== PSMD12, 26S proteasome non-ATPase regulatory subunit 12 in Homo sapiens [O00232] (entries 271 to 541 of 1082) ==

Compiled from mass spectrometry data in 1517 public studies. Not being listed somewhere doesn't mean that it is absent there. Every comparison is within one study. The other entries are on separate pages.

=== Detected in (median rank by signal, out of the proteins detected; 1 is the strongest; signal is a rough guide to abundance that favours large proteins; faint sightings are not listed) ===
H441 cells; #920 of 7600 (3 studies, 620 to 1500)
Caco-2 cells; #710 of 4500 (7 studies, 580 to 1100)
Mono-Mac-6 cells; #820 of 6000 (1 study)
liver endothelial cells; #970 of 8400 (1 study)
gastric cancer cell lines; #920 of 7500 (1 study)
SNU-475 cells; #340 of 1000 (1 study)
SW48 cells; #620 of 3400 (1 study)
PC-3 and PC-3M cells; #540 of 2600 (1 study)
Patu-T cells; #560 of 2800 (1 study)
HT-29 cells; #900 of 7100 (6 studies, 570 to 2200)
COR-L24 cells; #980 of 8500 (1 study)
UM-UC-3 cells; #690 of 4100 (2 studies, 600 to 770)
blastocyst; #810 of 5800 (1 study)
ventricular zone; #540 of 2600 (1 study)
HSMM-C3 cells; #690 of 4100 (1 study)
HBEC3-KT cells; #730 of 4600 (1 study)
KG-1 cells; #840 of 6000 (1 study)
MFM223 and MDA-MB-231 cells; #900 of 6900 (1 study)
SeAx cells; #640 of 3500 (1 study)
astrocytes; #680 of 4000 (3 studies, 560 to 830)
kidney endothelial cells; #1000 of 8500 (1 study)
brain microvascular endothelial cells; #760 of 4900 (5 studies, 650 to 1100)
HEK293 cells; #810 of 5500 (51 studies, middle half 590 to 1100)
dermal fibroblasts; #790 of 5300 (10 studies, middle half 700 to 880)
RPMI-8226 cells; #760 of 4900 (3 studies, 760 to 1200)
hTERT-BJ-5ta fibroblasts; #530 of 2300 (1 study)
U937 cells; #800 of 5400 (6 studies, 600 to 2000)
cardiac fibroblasts; #620 of 3200 (2 studies, 520 to 720)
sperm; #560 of 2600 (9 studies, middle half 370 to 650)
T-REx-293 cells; #920 of 7100 (2 studies, 640 to 1200)
AGS cells; #800 of 5300 (3 studies, 790 to 1600)
ChiPS4 cells; #680 of 3900 (1 study)
Jurkat cells; #820 of 5600 (19 studies, middle half 570 to 1000)
prostate cancer cells; #920 of 7100 (3 studies, 620 to 1000)
Huh7 cells; #920 of 7000 (12 studies, middle half 770 to 1000)
articular chondrocytes; #940 of 7200 (1 study)
OCI-AML2 cells; #800 of 5200 (2 studies, 740 to 860)
Calu-3 cells; #950 of 7400 (2 studies, 800 to 1100)
SKM-1 cells; #860 of 6000 (1 study)
WPMY-1 cells; #610 of 3100 (1 study)
pancreatic β-like cell spheroids; #540 of 2400 (1 study)
ABC-1 cells; #640 of 3300 (1 study)
HL-60 cells; #750 of 4600 (6 studies, 400 to 2300)
microglia; #950 of 7200 (1 study)
A431 cells; #880 of 6200 (4 studies, 670 to 1200)
internal thoracic artery endothelial cells; #610 of 3000 (1 study)
OE19 cells; #640 of 3200 (1 study)
embryoid bodies; #950 of 7200 (1 study)
ACHN cells; #660 of 3400 (1 study)
iPSC-derived myoblasts; #850 of 5700 (1 study)
mesenchymal stem cells; #780 of 4800 (4 studies, 360 to 900)
MCF-7 cells; #730 of 4200 (35 studies, middle half 530 to 940)
T24 cells; #740 of 4400 (4 studies, 390 to 1200)
RCC4 cells; #900 of 6300 (1 study)
OVCAR-3 cells; #970 of 7300 (3 studies, 860 to 1400)
blood outgrowth endothelial cells; #1000 of 8300 (1 study)
NLF cells; #680 of 3600 (1 study)
iPSC-derived midbrain progenitor cells; #920 of 6700 (1 study)
SUP-T1 cells; #590 of 2700 (2 studies, 580 to 600)
Caki-2 cells; #650 of 3300 (1 study)
EOL-1 cells; #870 of 5900 (1 study)
left atrium; #830 of 5300 (1 study)
SK-N-BE(2) cells; #920 of 6600 (2 studies, 860 to 980)
monocyte-derived mature dendritic cells (Homo sapiens with Human alphaherpesvirus 1); #710 of 3900 (1 study)
perirhinal cortex; #800 of 4900 (1 study)
KG-1a cells; #880 of 6000 (1 study)
LM3 cells; #830 of 5300 (1 study)
neuroblastoma cells; #590 of 2700 (2 studies, 540 to 650)
LOUCY cells; #690 of 3600 (1 study)
HEL92.1.7 cells; #880 of 5800 (1 study)
NCI-H929 cells; #1100 of 8500 (1 study)
NB4 cells; #800 of 4900 (2 studies, 740 to 870)
SK-MEL-2 cells; #930 of 6600 (1 study)
SK-MEL-147 cells; #1000 of 8000 (1 study)
NCI-H660 cells; #1100 of 9500 (1 study)
SD-1 cells; #870 of 5700 (1 study)
KMS-34 cells; #790 of 4700 (1 study)
BLM cells; #1000 of 7700 (1 study)
MO3.13 cells; #500 of 1800 (4 studies, 340 to 820)
AML cells; #880 of 5800 (4 studies, 810 to 1000)
Kasumi-1 cells; #770 of 4500 (3 studies, 330 to 780)
ERα-CALUX cells; #800 of 4700 (1 study)
RS4;11 cells; #880 of 5800 (1 study)
skeletal muscle myotubes; #680 of 3400 (2 studies, 240 to 1100)
NBL-S cells; #720 of 3900 (1 study)
Merkel cell carcinoma xenograft tumor (Homo sapiens with Mus musculus); #1200 of 11000 (1 study)
LX-2 cells; #1000 of 7300 (2 studies, 960 to 1000)
keratinocytes; #740 of 4100 (6 studies, 480 to 890)
N/TERT-1 keratinocytes; #970 of 6900 (1 study)
2102Ep cells; #660 of 3200 (1 study)
THP-1 cells; #780 of 4400 (20 studies, middle half 640 to 990)
red blood cells; #320 of 760 (5 studies, 280 to 560)
pericytes (Homo sapiens with Human immunodeficiency virus 1 with Severe acute respiratory syndrome coronavirus 2); #940 of 6500 (1 study)
coronary artery endothelial cells; #730 of 3900 (4 studies, 490 to 1000)
Flp-In T-REx 293 cells; #1100 of 8300 (1 study)
Panc-1 cells; #880 of 5600 (8 studies, middle half 830 to 960)
pleura; #870 of 5500 (1 study)
WaGa cells (Homo sapiens with Merkel cell polyomavirus); #760 of 4200 (1 study)
iPSC-derived cortical neurons; #870 of 5500 (2 studies, 340 to 1400)
neural stem cells; #1100 of 8400 (2 studies, 870 to 1300)
Expi293F cells; #690 of 3400 (1 study)
LM2 cells; #1000 of 7400 (1 study)
ovarian tumor; #1000 of 7300 (3 studies, 1000 to 1400)
143B cells; #790 of 4500 (1 study)
KM12SM cells; #960 of 6700 (1 study)
A-498 cells; #860 of 5300 (2 studies, 670 to 1100)
cholangiocytes; #1000 of 7500 (1 study)
CD4+ CAR-T cells; #850 of 5100 (1 study)
C-33 A cells; #440 of 1400 (1 study)
DKFZ-BT40 cells; #900 of 5600 (1 study)
Huh7 cells (Homo sapiens with Severe acute respiratory syndrome coronavirus 2); #920 of 5900 (2 studies, 630 to 1200)
WM-266-4 cells; #600 of 2500 (1 study)
QH cells; #720 of 3500 (1 study)
KARPAS-45 cells; #700 of 3400 (1 study)
patient-derived tumoroids; #980 of 6600 (1 study)
hepatic progenitor cells; #710 of 3400 (1 study)
OSU-CLL cells; #350 of 840 (1 study)
epidermis of skin equivalent; #740 of 3700 (1 study)
hESC-derived organoids; #1000 of 7200 (1 study)
MDA-MB-435 cells; #550 of 2000 (1 study)
HPB-ALL cells; #700 of 3200 (1 study)
CCRF-CEM cells; #740 of 3600 (1 study)
HEK293A cells; #810 of 4400 (1 study)
U-87 MG cells; #880 of 5200 (4 studies, 25 to 1100)
PeTa cells; #740 of 3700 (1 study)
mature monocyte-derived dendritic cells (Homo sapiens with human herpesvirus 1); #750 of 3800 (1 study)
NCI-H838 cells; #690 of 3100 (1 study)
H4 cells; #880 of 5100 (1 study)
PEER cells; #710 of 3400 (1 study)
mature monocyte-derived dendritic cells (Homo sapiens with human herpesvirus 2); #760 of 3800 (1 study)
lung tumor; #850 of 4700 (5 studies, 590 to 1900)
cartilage chondrocytes; #680 of 3100 (1 study)
EGI-1 cells; #940 of 5800 (1 study)
naive T cells; #910 of 5400 (1 study)
low-density neutrophils; #700 of 3200 (1 study)
CA1 region of hippocampus; #900 of 5300 (1 study)
cancer cell lines; #1000 of 6900 (2 studies, 570 to 1500)
Ishikawa cells; #910 of 5400 (2 studies, 880 to 940)
SK-OV-3 cells; #830 of 4400 (4 studies, 320 to 1800)
iPSC-derived cardiomyocytes; #850 of 4600 (8 studies, middle half 800 to 1100)
BJ fibroblasts; #620 of 2500 (1 study)
Caki-1 cells; #660 of 2800 (2 studies, 530 to 800)
SW1710 cells; #630 of 2500 (1 study)
BxPC-3 cells; #730 of 3300 (3 studies, 680 to 730)
pluripotent stem cell-derived neurons; #800 of 4100 (1 study)
22Rv1 cells; #900 of 5100 (9 studies, middle half 700 to 1400)
iPSC-derived podocytes; #740 of 3400 (1 study)
ACH-3P cells; #640 of 2600 (1 study)
MDA-MB-415 cells; #800 of 4000 (1 study)
cultured adipocytes; #980 of 6000 (1 study)
Panc 10.05 cells; #940 of 5500 (1 study)
NCI-H1650 cells; #740 of 3300 (1 study)
Tig120 fibroblasts; #750 of 3500 (1 study)
brain organoids (Homo sapiens with Oropouche virus); #920 of 5200 (1 study)
iPSC-derived astrocytes; #1100 of 6800 (4 studies, 820 to 1400)
HCC827 cells; #860 of 4500 (2 studies, 420 to 1300)
mobilized peripheral blood CD34+ cells; #1200 of 8300 (1 study)
NCI-H1975 cells; #950 of 5500 (2 studies, 760 to 1100)
SK-MEL-239 cells; #880 of 4700 (1 study)
DKFZ-BT66 cells; #970 of 5700 (1 study)
A549-ACE2 cells (Homo sapiens with Severe acute respiratory syndrome-related coronavirus); #970 of 5700 (1 study)
PLB-985 cells; #990 of 5900 (1 study)
HCC1937 cells; #820 of 4100 (1 study)
liver spheroids; #780 of 3700 (2 studies, 740 to 830)
C3A cells; #760 of 3400 (1 study)
H226 cells; #730 of 3100 (1 study)
MCF10A cells; #870 of 4500 (10 studies, middle half 660 to 1100)
UPMM2 cells; #710 of 3000 (1 study)
neural stem cell spheroids; #670 of 2600 (1 study)
H9 embryonic stem cells; #880 of 4600 (1 study)
CD4+ T cells; #940 of 5200 (4 studies, 810 to 2400)
head and neck squamous cell carcinoma tumor; #1300 of 9200 (1 study)
MOLT-16 cells; #760 of 3400 (1 study)
synovial fibroblasts; #1000 of 6000 (1 study)
OE33 cells; #880 of 4600 (2 studies)
imBMEP-A cells; #780 of 3500 (1 study)
CHLA-266 cells; #690 of 2700 (1 study)
AsPC-1 cells; #840 of 4000 (3 studies, 640 to 1000)
retina; #850 of 4100 (2 studies, 520 to 1200)
iPSC-derived neural stem cells (Homo sapiens with Zika virus); #510 of 1500 (1 study)
synovial membrane; #1100 of 7000 (1 study)
leukemic stem/progenitor cells; #1200 of 7800 (1 study)
KGN cells; #850 of 4100 (3 studies, 830 to 860)
HFE cells; #540 of 1700 (1 study)
entorhinal cortex; #930 of 4800 (1 study)
iPSC-derived retinal pigment epithelium; #1200 of 7600 (1 study)
thymus; #740 of 3100 (1 study)
T cells; #820 of 3700 (7 studies, 460 to 1200)
P12-ICHIKAWA cells; #770 of 3300 (1 study)
iPSC-derived microglia; #930 of 4800 (4 studies, 840 to 1000)
UPMM3 cells; #760 of 3200 (1 study)
monocyte-derived mature dendritic cells; #840 of 3900 (1 study)
mature monocyte-derived dendritic cells; #830 of 3800 (1 study)
KM12C cells; #1100 of 6800 (1 study)
OVCAR-8 cells; #1000 of 6000 (3 studies, 890 to 1100)
glioblastoma stem cells; #730 of 2900 (2 studies, 610 to 850)
PNT1A cells; #980 of 5300 (1 study)
bone marrow stromal cells; #720 of 2800 (2 studies, 530 to 910)
pericytes (Homo sapiens with Severe acute respiratory syndrome coronavirus 2); #1100 of 6500 (1 study)
monocyte-derived mature dendritic cells (Homo sapiens with Human alphaherpesvirus 2); #850 of 3900 (1 study)
RPTEC/TERT1 cells; #790 of 3300 (2 studies)
451Lu cells; #860 of 4000 (1 study)
upper respiratory tract swabs (Homo sapiens with Severe acute respiratory syndrome coronavirus 2); #480 of 1200 (1 study)
podocytes; #710 of 2700 (2 studies, 540 to 880)
MUTZ-3 cells; #890 of 4200 (1 study)
dermal microvascular endothelial cells; #1100 of 6700 (2 studies, 660 to 1600)
NCI-H23 cells; #1000 of 5400 (2 studies)
HMEC-1 cells; #800 of 3300 (1 study)
temporal cortex; #960 of 4800 (2 studies, 720 to 1200)
HepG2 cells; #1100 of 5800 (21 studies, middle half 720 to 1200)
H460 cells; #960 of 4800 (2 studies, 400 to 1500)
stratum corneum; #830 of 3500 (1 study)
breast cell lines; #680 of 2300 (1 study)
SW1463 cells; #1300 of 8600 (1 study)
A549 cells (Homo sapiens with Severe acute respiratory syndrome coronavirus 2); #890 of 4100 (4 studies, 550 to 1500)
prefrontal cortex; #1300 of 8500 (1 study)
CD4+CCR6+ T cells; #990 of 5000 (1 study)
NT2-D1 cells; #970 of 4800 (1 study)
DU145 cells; #1100 of 6200 (2 studies, 810 to 1400)
HGEK-16 gingival keratinocytes (Homo sapiens with Aggregatibacter aphrophilus); #800 of 3300 (1 study)
neutrophils; #750 of 2900 (5 studies, 580 to 1600)
gingival epithelial cells; #470 of 1100 (1 study)
activated CD4+ T cells; #820 of 3400 (1 study)
bone marrow mesenchymal stromal cells; #980 of 4800 (2 studies, 940 to 1000)
melanoma; #1200 of 7300 (3 studies, 230 to 1900)
AML blasts; #1100 of 5800 (2 studies, 930 to 1200)
metastatic tumor; #640 of 2100 (1 study)
HSB-2 cells; #810 of 3300 (1 study)
HPDE cells; #710 of 2500 (1 study)
hippocampal graft (Homo sapiens with Mus musculus); #1200 of 7600 (1 study)
low-grade serous ovarian carcinoma cell lines; #1000 of 5500 (1 study)
OCI-AML3 cells; #930 of 4300 (3 studies, 750 to 1200)
NUGC cells; #670 of 2200 (1 study)
intestinal organoid monolayers (Homo sapiens with microbial community); #1100 of 6300 (1 study)
HGEK-16 gingival keratinocytes; #790 of 3100 (1 study)
hematopoietic stem cells; #840 of 3500 (1 study)
thoracic aorta; #1200 of 6800 (1 study)
adipocytes; #870 of 3700 (2 studies, 410 to 1300)
HGEK-16 gingival keratinocytes (Homo sapiens with Aggregatibacter aphrophilus with Aggregatibacter actinomycetemcomitans); #830 of 3300 (1 study)
SK-N-SH cells (Homo sapiens with Japanese encephalitis virus); #810 of 3200 (1 study)
ME-1 cells; #1100 of 5800 (1 study)
HPAC cells; #710 of 2400 (3 studies, 550 to 980)
MKL-1 cells (Homo sapiens with Merkel cell polyomavirus); #910 of 3900 (1 study)
SK-N-SH cells (Homo sapiens with West Nile virus); #820 of 3200 (1 study)
coronary artery smooth muscle cells; #870 of 3600 (2 studies, 610 to 1100)
BE(2)-C cells; #1100 of 5400 (2 studies, 1000 to 1100)
A431/CCKBR cells; #870 of 3500 (1 study)
iris; #770 of 2800 (1 study)
SCC61 cells; #840 of 3300 (1 study)
HFF-1 cells; #1000 of 4700 (4 studies, 760 to 1200)
nasal mucosa; #920 of 4000 (1 study)
liver metastasis; #1200 of 7000 (1 study)
OPM-2 cells; #1300 of 8100 (1 study)
olfactory neuroepithelial cells; #800 of 2900 (1 study)
triple-negative breast cancer cells; #700 of 2300 (1 study)
NCI-H292 cells; #670 of 2000 (1 study)
PL45 cells; #740 of 2500 (1 study)
right atrium; #1100 of 5200 (2 studies, 1000 to 1100)
iPSC-derived neural stem cells (Homo sapiens with Dengue virus); #580 of 1500 (1 study)
granulosa cells; #940 of 4000 (4 studies, 920 to 1600)
umbilical vein endothelial cells; #960 of 4100 (6 studies, 550 to 1000)
SiHa cells; #570 of 1400 (1 study)
BT40 cells; #1000 of 4600 (1 study)
cytotrophoblast progenitor cells; #810 of 2900 (1 study)
HGEK-16 gingival keratinocytes (Homo sapiens with Aggregatibacter actinomycetemcomitans); #860 of 3300 (1 study)
ALL-SIL cells; #860 of 3300 (1 study)
LP-1 cells; #1400 of 8100 (1 study)
glioblastoma cells; #1100 of 5000 (6 studies, 580 to 1300)
SK-N-SH cells (Homo sapiens with Severe acute respiratory syndrome coronavirus 2); #1000 of 4600 (1 study)
AC16 cells (Homo sapiens with Severe acute respiratory syndrome coronavirus 2); #1000 of 4400 (1 study)
SK-N-BE(2)-C cells; #1000 of 4700 (1 study)